== Brain proteome of PARK7 knockout versus wild-type mice ==

Whole brains from mice lacking PARK7 (DJ-1) were compared with wild-type brains by label-free proteomics. PARK7 is mutated in some hereditary early-onset Parkinson's disease, and the study proposes that it protects proteins and metabolites from damage by the glycolytic intermediate 1,3-bisphosphoglycerate.

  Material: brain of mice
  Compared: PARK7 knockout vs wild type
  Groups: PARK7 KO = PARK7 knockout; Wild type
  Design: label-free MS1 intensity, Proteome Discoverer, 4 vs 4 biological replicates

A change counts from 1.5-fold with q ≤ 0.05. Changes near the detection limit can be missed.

Of 3985 proteins tested, none was higher and 1 lower in “PARK7 KO” than in “Wild type”.

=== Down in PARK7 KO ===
Gene,Protein id,Description,Fold change,Consistent replicates
Park7,Q99LX0,Parkinson disease protein 7 homolog,270×,4/4

Park7 itself is strongly reduced, about 270-fold, and barely detectable in knockout brains. Overall protein levels look broadly similar otherwise, consistent with the study's focus on protein modification rather than abundance.